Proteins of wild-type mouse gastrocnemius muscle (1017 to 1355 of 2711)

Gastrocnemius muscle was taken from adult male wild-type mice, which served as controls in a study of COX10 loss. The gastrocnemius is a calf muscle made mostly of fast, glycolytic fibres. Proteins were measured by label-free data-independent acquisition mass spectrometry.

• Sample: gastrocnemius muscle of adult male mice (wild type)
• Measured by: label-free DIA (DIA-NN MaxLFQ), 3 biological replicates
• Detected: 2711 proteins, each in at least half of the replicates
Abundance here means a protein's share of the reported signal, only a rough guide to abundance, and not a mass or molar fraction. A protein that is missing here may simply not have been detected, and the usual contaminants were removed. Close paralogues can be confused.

gene	protein_id	protein	amount (ppm)	detected_in
Arl8b	Q9CQW2	ADP-ribosylation factor-like protein 8B	35	3/3
Serpinf2	Q61247	Alpha-2-antiplasmin	35	3/3
Serpina1e	Q00898	Alpha-1-antitrypsin 1-5	35	3/3
Ddx1	Q91VR5	ATP-dependent RNA helicase DDX1	34	3/3
Eri3	Q8C460	ERI1 exoribonuclease 3	34	3/3
Gnas	P63094	Guanine nucleotide-binding protein G(s) subunit alpha isoforms short	34	3/3
Capg	P24452	Macrophage-capping protein	34	3/3
Hdhd2	Q3UGR5	Haloacid dehalogenase-like hydrolase domain-containing protein 2	34	3/3
Slc44a2	Q8BY89	Choline transporter-like protein 2	34	3/3
Ubap2	Q91VX2	Ubiquitin-associated protein 2	34	3/3
Fgb	Q8K0E8	Fibrinogen beta chain	34	3/3
Dusp29	Q8BK84	Dual specificity phosphatase 29	34	3/3
Eif2s3x	Q9Z0N1	Eukaryotic translation initiation factor 2 subunit 3, X-linked	34	3/3
Rab18	P35293	Ras-related protein Rab-18	34	3/3
Ighm	P01872	Immunoglobulin heavy constant mu	34	3/3
Dhrs4	Q99LB2	Dehydrogenase/reductase SDR family member 4	34	3/3
Vars1	Q9Z1Q9	Valine--tRNA ligase	34	3/3
Abhd16a	Q9Z1Q2	Phosphatidylserine lipase ABHD16A	34	3/3
Hsph1	Q61699	Heat shock protein 105 kDa	34	3/3
Vwa5a	Q99KC8	von Willebrand factor A domain-containing protein 5A	34	3/3
Mbnl2/Mbnl1	Q8C181	Muscleblind-like protein 2	34	3/3
Rpl34	Q9D1R9	Large ribosomal subunit protein eL34	34	3/3
Eif2b1	Q99LC8	Translation initiation factor eIF2B subunit alpha	34	3/3
Fabp5	Q05816	Fatty acid-binding protein 5	34	3/3
Mapk1	P63085	Mitogen-activated protein kinase 1	34	3/3
Nexn	Q7TPW1	Nexilin	34	3/3
Mapk14	P47811	Mitogen-activated protein kinase 14	34	3/3
Qars1	Q8BML9	Glutamine--tRNA ligase	34	3/3
Lnpk	Q7TQ95	Endoplasmic reticulum junction formation protein lunapark	34	3/3
Nefm	P08553	Neurofilament medium polypeptide	34	3/3
Ckb	Q04447	Creatine kinase B-type	34	3/3
Adrm1	Q9JKV1	Proteasomal ubiquitin receptor ADRM1	34	3/3
Sugt1	Q9CX34	Protein SGT1 homolog	34	3/3
Czib	Q8BHG2	CXXC motif containing zinc binding protein	34	3/3
Twf2	Q9Z0P5	Twinfilin-2	33	3/3
Abcb8	Q9CXJ4	Mitochondrial potassium channel ATP-binding subunit	33	3/3
Fbxo40	P62932	F-box only protein 40	33	3/3
Fxr2	Q9WVR4	RNA-binding protein FXR2	33	3/3
Dtna	Q9D2N4	Dystrobrevin alpha	33	3/3
Txlnb	Q8VBT1	Beta-taxilin	33	3/3
Psmb2	Q9R1P3	Proteasome subunit beta type-2	33	3/3
Prune1	Q8BIW1	Exopolyphosphatase PRUNE1	33	3/3
Kars1	Q99MN1	Lysine--tRNA ligase	33	3/3
Trap1	Q9CQN1	Heat shock protein 75 kDa, mitochondrial	33	3/3
Trim54	Q9ERP3	Tripartite motif-containing protein 54	33	3/3
Hnrnpdl	Q9Z130	Heterogeneous nuclear ribonucleoprotein D-like	33	3/3
Rab1a	P62821	Ras-related protein Rab-1A	33	3/3
Lman1	Q9D0F3	Protein ERGIC-53	32	3/3
P01631	P01631	Ig kappa chain V-II region 26-10	32	2/3
Vwa8	Q8CC88	von Willebrand factor A domain-containing protein 8	32	3/3
Osbp	Q3B7Z2	Oxysterol-binding protein 1	32	3/3
Asb2	Q8K0L0	Ankyrin repeat and SOCS box protein 2	32	3/3
Alpk3	Q924C5	Alpha-protein kinase 3	32	3/3
Kif5b	Q61768	Kinesin-1 heavy chain	32	3/3
Csrp3	P50462	Cysteine and glycine-rich protein 3	32	3/3
Chpt1	Q8C025	Cholinephosphotransferase 1	32	3/3
Nrap	Q80XB4	Nebulin-related-anchoring protein	32	3/3
Coq7	P97478	NADPH-dependent 3-demethoxyubiquinone 3-hydroxylase, mitochondrial	32	3/3
Bckdhb	Q6P3A8	2-oxoisovalerate dehydrogenase subunit beta, mitochondrial	32	3/3
Cbr2	P08074	Carbonyl reductase [NADPH] 2	32	3/3
Dhrs11	Q3U0B3	Dehydrogenase/reductase SDR family member 11	32	3/3
Pfkfb1	P70266	6-phosphofructo-2-kinase/fructose-2,6-bisphosphatase 1	32	3/3
Bzw2	Q91VK1	eIF5-mimic protein 1	32	3/3
Cars1	Q9ER72	Cysteine--tRNA ligase, cytoplasmic	32	3/3
Coq6	Q8R1S0	Ubiquinone biosynthesis monooxygenase COQ6, mitochondrial	32	3/3
Cops4	O88544	COP9 signalosome complex subunit 4	32	3/3
Pdcd5	P56812	Programmed cell death protein 5	32	3/3
Mrpl43	Q99N89	Large ribosomal subunit protein mL43	32	3/3
Map2k2	Q63932	Dual specificity mitogen-activated protein kinase kinase 2	32	3/3
Hnrnph1	O35737	Heterogeneous nuclear ribonucleoprotein H	32	3/3
Tapt1	Q4VBD2	Transmembrane anterior posterior transformation protein 1	32	3/3
Cops6	O88545	COP9 signalosome complex subunit 6	32	3/3
Akr1b8	P45377	Aldose reductase-related protein 2	31	3/3
Kcnj11	Q61743	ATP-sensitive inward rectifier potassium channel 11	31	3/3
Ehd1	Q9WVK4	EH domain-containing protein 1	31	3/3
Dnaja3	Q99M87	DnaJ homolog subfamily A member 3, mitochondrial	31	3/3
Plcd4	Q8K3R3	1-phosphatidylinositol 4,5-bisphosphate phosphodiesterase delta-4	31	3/3
Fsd2	Q8BZ52	Fibronectin type III and SPRY domain-containing protein 2	31	3/3
Mtap	Q9CQ65	S-methyl-5'-thioadenosine phosphorylase	31	3/3
Ap2m1	P84091	AP-2 complex subunit mu	31	3/3
Gstk1	Q9DCM2	Glutathione S-transferase kappa 1	31	3/3
Rap1gds1	E9Q912	Rap1 GTPase-GDP dissociation stimulator 1	31	3/3
Srsf3	P84104	Serine/arginine-rich splicing factor 3	31	3/3
Taco1	Q8K0Z7	Translational activator of cytochrome c oxidase 1	31	3/3
Coq3	Q8BMS4	Ubiquinone biosynthesis O-methyltransferase, mitochondrial	31	3/3
Mmut	P16332	Methylmalonyl-CoA mutase, mitochondrial	31	3/3
Ppp3cb	P48453	Serine/threonine-protein phosphatase 2B catalytic subunit beta isoform	31	3/3
Nt5dc3	Q3UHB1	5'-nucleotidase domain-containing protein 3	31	3/3
Plaa	P27612	Phospholipase A-2-activating protein	31	3/3
Fam162a	Q9D6U8	Protein FAM162A	31	3/3
Slc25a22	Q9D6M3	Mitochondrial glutamate carrier 1	31	3/3
Calm1/Calm2/Calm3	P0DP26	Calmodulin-1	31	3/3
Rpn2	Q9DBG6	Dolichyl-diphosphooligosaccharide--protein glycosyltransferase subunit 2	31	3/3
Get3	O54984	ATPase GET3	31	3/3
Map2k4	P47809	Dual specificity mitogen-activated protein kinase kinase 4	31	3/3
Metap2	O08663	Methionine aminopeptidase 2	31	3/3
Stxbp3	Q60770	Syntaxin-binding protein 3	31	3/3
Npepl1	Q6NSR8	Probable aminopeptidase NPEPL1	31	3/3
Zmpste24	Q80W54	CAAX prenyl protease 1 homolog	31	3/3
Acyp1	P56376	Acylphosphatase-1	31	3/3
Mlec	Q6ZQI3	Malectin	31	3/3
Ubac1	Q8VDI7	Ubiquitin-associated domain-containing protein 1	30	3/3
Arpc3	Q9JM76	Actin-related protein 2/3 complex subunit 3	30	3/3
Mt-Cyb	P00158	Cytochrome b	30	2/3
Mtx1	P47802	Metaxin-1	30	3/3
Canx	P35564	Calnexin	30	3/3
Atp2b1	G5E829	Plasma membrane calcium-transporting ATPase 1	30	3/3
Csde1	Q91W50	Cold shock domain-containing protein E1	30	3/3
Tln1	P26039	Talin-1	30	3/3
Col18a1	P39061	Collagen alpha-1(XVIII) chain	30	3/3
Gmps	Q3THK7	GMP synthase [glutamine-hydrolyzing]	30	3/3
Mcat	Q8R3F5	Malonyl-CoA-acyl carrier protein transacylase, mitochondrial	30	3/3
Farsa	Q8C0C7	Phenylalanine--tRNA ligase alpha subunit	30	3/3
Fgg	Q8VCM7	Fibrinogen gamma chain	30	3/3
Hnrnpm	Q9D0E1	Heterogeneous nuclear ribonucleoprotein M	30	3/3
Ube2k	P61087	Ubiquitin-conjugating enzyme E2 K	30	3/3
Tom1	O88746	Target of Myb1 membrane trafficking protein	30	3/3
Eif3e	P60229	Eukaryotic translation initiation factor 3 subunit E	30	3/3
Armt1	A6H630	Damage-control phosphatase ARMT1	30	3/3
Dglucy	Q8BH86	D-glutamate cyclase, mitochondrial	30	3/3
Gbe1	Q9D6Y9	1,4-alpha-glucan-branching enzyme	30	3/3
Myo1c	Q9WTI7	Unconventional myosin-Ic	29	3/3
Sptbn1	Q62261	Spectrin beta chain, non-erythrocytic 1	29	3/3
Msn	P26041	Moesin	29	3/3
Gnl3	Q8CI11	Guanine nucleotide-binding protein-like 3	29	2/3
Cacng6	Q8VHW3	Voltage-dependent calcium channel gamma-6 subunit	29	3/3
Bckdha	P50136	2-oxoisovalerate dehydrogenase subunit alpha, mitochondrial	29	3/3
Cisd3	B1AR13	CDGSH iron-sulfur domain-containing protein 3, mitochondrial	29	3/3
Ank3	G5E8K5	Ankyrin-3	29	3/3
Abce1	P61222	ATP-binding cassette sub-family E member 1	29	3/3
Gcsh	Q91WK5	Glycine cleavage system H protein, mitochondrial	29	3/3
Kyat1	Q8BTY1	Kynurenine--oxoglutarate transaminase 1	29	3/3
Kpna3	O35344	Importin subunit alpha-4	29	3/3
Memo1	Q91VH6	Protein MEMO1	29	3/3
Vps4b/Vps4a	P46467	Vacuolar protein sorting-associated protein 4B	29	3/3
Tubb2a/Tubb2b	Q7TMM9	Tubulin beta-2A chain	29	2/3
Capza1	P47753	F-actin-capping protein subunit alpha-1	29	3/3
Ywhah	P68510	14-3-3 protein eta	29	3/3
Cat	P24270	Catalase	29	3/3
Abhd14b	Q8VCR7	Putative protein-lysine deacylase ABHD14B	29	3/3
Arpc1a	Q9R0Q6	Actin-related protein 2/3 complex subunit 1A	29	3/3
Nsf	P46460	Vesicle-fusing ATPase	29	3/3
Sumo2	P61957	Small ubiquitin-related modifier 2	29	3/3
Slc3a2	P10852	Amino acid transporter heavy chain SLC3A2	29	3/3
Maoa	Q64133	Amine oxidase [flavin-containing] A	28	3/3
Fam210a	Q8BGY7	Protein FAM210A	28	2/3
Anxa3	O35639	Annexin A3	28	3/3
Sgcb	P82349	Beta-sarcoglycan	28	3/3
Sspn	Q62147	Sarcospan	28	3/3
Cops8	Q8VBV7	COP9 signalosome complex subunit 8	28	3/3
Ano10	Q8BH79	Anoctamin-10	28	3/3
Ghitm	Q91VC9	Growth hormone-inducible transmembrane protein	28	3/3
Isoc1	Q91V64	Isochorismatase domain-containing protein 1	28	3/3
Sun2	Q8BJS4	SUN domain-containing protein 2	28	3/3
Fus	P56959	RNA-binding protein FUS	28	3/3
Oplah	Q8K010	5-oxoprolinase	28	3/3
Serpinb1a	Q9D154	Leukocyte elastase inhibitor A	28	3/3
Hmgb1	P63158	High mobility group protein B1	28	3/3
Dcun1d2	Q8BZJ7	DCN1-like protein 2	28	3/3
E0CYV9	E0CYV9	Uncharacterized protein C4orf54 homolog	28	3/3
Lasp1	Q61792	LIM and SH3 domain protein 1	28	3/3
Hspb3	Q9QZ57	Heat shock protein beta-3	28	3/3
Hmgcl	P38060	Hydroxymethylglutaryl-CoA lyase, mitochondrial	28	3/3
Myl4	P09541	Myosin light chain 4	28	3/3
Rnf7	Q9WTZ1	RING-box protein 2	28	3/3
Atox1	O08997	Copper transport protein ATOX1	28	3/3
Coro6	Q920M5	Coronin-6	28	3/3
Smyd2	Q8R5A0	N-lysine methyltransferase SMYD2	28	3/3
Tor1aip1	Q921T2	Torsin-1A-interacting protein 1	28	3/3
Sfxn3	Q91V61	Sideroflexin-3	27	3/3
H1-5	P43276	Histone H1.5	27	2/3
Srsf2	Q62093	Serine/arginine-rich splicing factor 2	27	3/3
C2cd2	E9Q3C1	C2 domain-containing protein 2	27	3/3
Akr1e2	Q9DCT1	1,5-anhydro-D-fructose reductase	27	3/3
Smox	Q99K82	Spermine oxidase	27	3/3
Myl6	Q60605	Myosin light polypeptide 6	27	3/3
Art3	Q8R2G4	Ecto-ADP-ribosyltransferase 3	27	3/3
Pgam5	Q8BX10	Serine/threonine-protein phosphatase PGAM5, mitochondrial	27	3/3
Tatdn1	Q6P8M1	Deoxyribonuclease TATDN1	27	3/3
Rras2	P62071	Ras-related protein R-Ras2	27	3/3
Dbi	P31786	Acyl-CoA-binding protein	27	2/3
Pmpcb	Q9CXT8	Mitochondrial-processing peptidase subunit beta	27	3/3
Blvrb	Q923D2	Flavin reductase (NADPH)	27	3/3
Gnai2	P08752	Guanine nucleotide-binding protein G(i) subunit alpha-2	27	3/3
Ppp5c	Q60676	Serine/threonine-protein phosphatase 5	27	3/3
Eif3d	O70194	Eukaryotic translation initiation factor 3 subunit D	27	3/3
Chmp4b	Q9D8B3	Charged multivesicular body protein 4b	27	3/3
Hdhd5	Q91WM2	Haloacid dehalogenase-like hydrolase domain-containing 5	27	3/3
Lmnb2	P21619	Lamin-B2	27	3/3
Lars1	Q8BMJ2	Leucine--tRNA ligase, cytoplasmic	27	3/3
Aco1	P28271	Cytoplasmic aconitate hydratase	27	3/3
Actr3b/Actr3	Q641P0	Actin-related protein 3B	27	3/3
Lman2	Q9DBH5	Vesicular integral-membrane protein VIP36	27	3/3
Itpa	Q9D892	Inosine triphosphate pyrophosphatase	27	3/3
Rtn4ip1	Q924D0	NAD(P)H oxidoreductase RTN4IP1, mitochondrial	26	3/3
Arl8a/Arl8b	Q8VEH3	ADP-ribosylation factor-like protein 8A	26	3/3
Mat2b	Q99LB6	Methionine adenosyltransferase 2 subunit beta	26	3/3
Ppp3r1	Q63810	Calcineurin subunit B type 1	26	3/3
Eif2a	Q8BJW6	Eukaryotic translation initiation factor 2A	26	3/3
Ppa2	Q91VM9	Inorganic pyrophosphatase 2, mitochondrial	26	3/3
Acss1	Q99NB1	Acetyl-coenzyme A synthetase 2-like, mitochondrial	26	3/3
Trip10	Q8CJ53	Cdc42-interacting protein 4	26	3/3
Hspa12b	Q9CZJ2	Heat shock 70 kDa protein 12B	26	3/3
Anxa4	P97429	Annexin A4	26	3/3
Mcee	Q9D1I5	Methylmalonyl-CoA epimerase, mitochondrial	26	3/3
Ptrhd1	D3Z4S3	Putative peptidyl-tRNA hydrolase PTRHD1	26	3/3
Prkacb	P68181	cAMP-dependent protein kinase catalytic subunit beta	26	3/3
Mapkapk2	P49138	MAP kinase-activated protein kinase 2	26	3/3
Xirp1	O70373	Xin actin-binding repeat-containing protein 1	26	3/3
Gpt2	Q8BGT5	Alanine aminotransferase 2	26	3/3
Sae1	Q9R1T2	SUMO-activating enzyme subunit 1	26	3/3
Atad3a	Q925I1	ATPase family AAA domain-containing protein 3A	26	3/3
Cyth1	Q9QX11	Cytohesin-1	26	3/3
Mmab	Q9D273	Corrinoid adenosyltransferase MMAB	26	3/3
Gpx1	P11352	Glutathione peroxidase 1	26	3/3
Coa7	Q921H9	Cytochrome c oxidase assembly factor 7	26	3/3
Spryd4	Q91WK1	SPRY domain-containing protein 4	26	3/3
Ndufa1	O35683	NADH dehydrogenase [ubiquinone] 1 alpha subcomplex subunit 1	26	2/3
Clpp	O88696	ATP-dependent Clp protease proteolytic subunit, mitochondrial	26	3/3
Mat2a	Q3THS6	S-adenosylmethionine synthase isoform type-2	26	3/3
Ube2v2	Q9D2M8	Ubiquitin-conjugating enzyme E2 variant 2	26	3/3
Kyat3	Q71RI9	Kynurenine--oxoglutarate transaminase 3	26	3/3
Diaph1	O08808	Protein diaphanous homolog 1	26	3/3
Pgam1	Q9DBJ1	Phosphoglycerate mutase 1	25	3/3
Clptm1	Q8VBZ3	Putative lipid scramblase CLPTM1	25	3/3
Slc4a1	P04919	Band 3 anion transport protein	25	3/3
Lhpp	Q9D7I5	Phospholysine phosphohistidine inorganic pyrophosphate phosphatase	25	3/3
Apmap	Q9D7N9	Adipocyte plasma membrane-associated protein	25	3/3
Slc12a2	P55012	Solute carrier family 12 member 2	25	3/3
Hm13	Q9D8V0	Signal peptide peptidase	25	2/3
Adprh	P54923	ADP-ribosylhydrolase ARH1	25	3/3
D2hgdh	Q8CIM3	D-2-hydroxyglutarate dehydrogenase, mitochondrial	25	3/3
Ssbp1	Q9CYR0	Single-stranded DNA-binding protein, mitochondrial	25	3/3
Rnf123	Q5XPI3	E3 ubiquitin-protein ligase RNF123	25	3/3
Flnb	Q80X90	Filamin-B	25	3/3
Rab6a	P35279	Ras-related protein Rab-6A	25	3/3
Mtfp1	Q9CRB8	Mitochondrial fission process protein 1	25	3/3
Pals2	Q9JLB0	Protein PALS2	25	3/3
Naa25	Q8BWZ3	N-alpha-acetyltransferase 25, NatB auxiliary subunit	25	3/3
Pmpca	Q9DC61	Mitochondrial-processing peptidase subunit alpha	25	3/3
Tmem43	Q9DBS1	Transmembrane protein 43	25	3/3
Ubqln2	Q9QZM0	Ubiquilin-2	25	2/3
Cdipt	Q8VDP6	CDP-diacylglycerol--inositol 3-phosphatidyltransferase	25	3/3
Gss	P51855	Glutathione synthetase	25	3/3
Tmed2	Q9R0Q3	Transmembrane emp24 domain-containing protein 2	25	3/3
Myorg	Q69ZQ1	Myogenesis-regulating glycosidase	25	3/3
Ap2b1	Q9DBG3	AP-2 complex subunit beta	25	3/3
Gfm1	Q8K0D5	Elongation factor G, mitochondrial	25	3/3
Cops2	P61202	COP9 signalosome complex subunit 2	25	3/3
Hgs	Q99LI8	Hepatocyte growth factor-regulated tyrosine kinase substrate	25	3/3
Inhca	Q9DBD0	Inhibitor of carbonic anhydrase	25	3/3
Metap1	Q8BP48	Methionine aminopeptidase 1	25	3/3
Mrpl12	Q9DB15	Large ribosomal subunit protein bL12m	25	3/3
Hras	Q61411	GTPase HRas	24	3/3
F2	P19221	Prothrombin	24	3/3
Acp6	Q8BP40	Lysophosphatidic acid phosphatase type 6	24	3/3
Cops3	O88543	COP9 signalosome complex subunit 3	24	3/3
Mob4	Q6PEB6	MOB-like protein phocein	24	3/3
Uchl1	Q9R0P9	Ubiquitin carboxyl-terminal hydrolase isozyme L1	24	3/3
Q91V76	Q91V76	Ester hydrolase C11orf54 homolog	24	3/3
Aprt	P08030	Adenine phosphoribosyltransferase	24	3/3
Lactb	Q9EP89	Serine beta-lactamase-like protein LACTB, mitochondrial	24	3/3
Gsk3a/Gsk3b	Q2NL51	Glycogen synthase kinase-3 alpha	24	3/3
Sri	Q6P069	Sorcin	24	3/3
Pa2g4	P50580	Proliferation-associated protein 2G4	24	3/3
Srsf1	Q6PDM2	Serine/arginine-rich splicing factor 1	24	3/3
Msra	Q9D6Y7	Mitochondrial peptide methionine sulfoxide reductase	24	3/3
Impdh2	P24547	Inosine-5'-monophosphate dehydrogenase 2	24	3/3
Snx12	O70493	Sorting nexin-12	24	3/3
Ddx39b	Q9Z1N5	Spliceosome RNA helicase Ddx39b	24	3/3
Psme1	P97371	Proteasome activator complex subunit 1	24	3/3
Map2k3	O09110	Dual specificity mitogen-activated protein kinase kinase 3	24	3/3
Myl6b	Q8CI43	Myosin light chain 6B	24	3/3
Cyrib	Q921M7	CYFIP-related Rac1 interactor B	24	3/3
Eif1ax	Q8BMJ3	Eukaryotic translation initiation factor 1A, X-chromosomal	24	3/3
Psmd12	Q9D8W5	26S proteasome non-ATPase regulatory subunit 12	24	3/3
Anxa1	P10107	Annexin A1	24	3/3
Bcap31	Q61335	B-cell receptor-associated protein 31	24	3/3
Stat5b	P42232	Signal transducer and activator of transcription 5B	24	3/3
Npm1	Q61937	Nucleophosmin	24	3/3
Homer1	Q9Z2Y3	Homer protein homolog 1	24	3/3
Cab39	Q06138	Calcium-binding protein 39	24	3/3
Dpep1	P31428	Dipeptidase 1	24	2/3
Ppp1r14c	Q8R4S0	Protein phosphatase 1 regulatory subunit 14C	23	2/3
Ehd3/Ehd1	Q9QXY6	EH domain-containing protein 3	23	3/3
Hdlbp	Q8VDJ3	Vigilin	23	3/3
Alad	P10518	Delta-aminolevulinic acid dehydratase	23	3/3
Rps21	Q9CQR2	Small ribosomal subunit protein eS21	23	3/3
Hsdl2	Q2TPA8	Hydroxysteroid dehydrogenase-like protein 2	23	3/3
Rbbp9	O88851	Serine hydrolase RBBP9	23	3/3
Oxsm	Q9D404	3-oxoacyl-[acyl-carrier-protein] synthase, mitochondrial	23	3/3
Scrn2	Q8VCA8	Secernin-2	23	3/3
Dync1li2	Q6PDL0	Cytoplasmic dynein 1 light intermediate chain 2	23	3/3
Slc2a4	P14142	Solute carrier family 2, facilitated glucose transporter member 4	23	3/3
Nae1	Q8VBW6	NEDD8-activating enzyme E1 regulatory subunit	23	3/3
Nt5c1a	A3KFX0	Cytosolic 5'-nucleotidase 1A	23	3/3
Hsd17b4	P51660	Peroxisomal multifunctional enzyme type 2	23	3/3
Eif3a	P23116	Eukaryotic translation initiation factor 3 subunit A	23	3/3
Timm17b	Q9Z0V7	Mitochondrial import inner membrane translocase subunit Tim17-B	23	3/3
Cdnf	Q8CC36	Cerebral dopamine neurotrophic factor	23	3/3
Sirt2	Q8VDQ8	NAD-dependent protein deacetylase sirtuin-2	23	3/3
Mtx2	O88441	Metaxin-2	23	3/3
Mrpl46	Q9EQI8	Large ribosomal subunit protein mL46	23	3/3
Ppp1r12b	Q8BG95	Protein phosphatase 1 regulatory subunit 12B	23	3/3
Arih1	Q9Z1K5	E3 ubiquitin-protein ligase ARIH1	23	3/3
Napa	Q9DB05	Alpha-soluble NSF attachment protein	23	3/3
Copa	Q8CIE6	Coatomer subunit alpha	23	3/3
Fn3k	Q9ER35	Fructosamine-3-kinase	23	3/3
Eif3c	Q8R1B4	Eukaryotic translation initiation factor 3 subunit C	23	3/3
Mgst1	Q91VS7	Microsomal glutathione S-transferase 1	23	3/3
Xpnpep1	Q6P1B1	Xaa-Pro aminopeptidase 1	23	3/3
Timm50	Q9D880	Mitochondrial import inner membrane translocase subunit TIM50	23	3/3
Arih2	Q9Z1K6	E3 ubiquitin-protein ligase ARIH2	23	3/3
Hp	Q61646	Haptoglobin	23	3/3
Cops7a	Q9CZ04	COP9 signalosome complex subunit 7a	23	3/3
Usp9x	P70398	Ubiquitin carboxyl-terminal hydrolase 9X	23	3/3
Eif3k	Q9DBZ5	Eukaryotic translation initiation factor 3 subunit K	23	3/3
Gfus	P23591	GDP-L-fucose synthase	23	3/3
RTRAF	Q9CQE8	RNA transcription, translation and transport factor protein	23	3/3
Rcn2	Q8BP92	Reticulocalbin-2	23	3/3
Ddx6	P54823	Probable ATP-dependent RNA helicase DDX6	23	3/3
Uso1	Q9Z1Z0	General vesicular transport factor p115	22	3/3
Ddx5	Q61656	Probable ATP-dependent RNA helicase DDX5	22	3/3
Scp2	P32020	Sterol carrier protein 2	22	3/3
Enoph1	Q8BGB7	Enolase-phosphatase E1	22	2/3
Cfh	P06909	Complement factor H	22	3/3
Mob1b/Mob1a	Q8BPB0	MOB kinase activator 1B	22	3/3
Prkag1	O54950	5'-AMP-activated protein kinase subunit gamma-1	22	3/3
Ssr1	Q9CY50	Translocon-associated protein subunit alpha	22	2/3
Tmx3	Q8BXZ1	Protein disulfide-isomerase TMX3	22	3/3
Rexo2	Q9D8S4	Oligoribonuclease, mitochondrial	22	3/3
Agpat3	Q9D517	1-acyl-sn-glycerol-3-phosphate acyltransferase gamma	22	3/3
Pon3	Q62087	Serum paraoxonase/lactonase 3	22	3/3
Xirp2	Q4U4S6	Xin actin-binding repeat-containing protein 2	22	3/3
Pdk4	O70571	[Pyruvate dehydrogenase (acetyl-transferring)] kinase isozyme 4, mitochondrial	22	3/3
Cttn	Q60598	Src substrate cortactin	22	3/3
Mrpl45	Q9D0Q7	Large ribosomal subunit protein mL45	22	3/3
Ucp3	P56501	Putative mitochondrial transporter UCP3	22	3/3
Nedd4	P46935	E3 ubiquitin-protein ligase NEDD4	22	3/3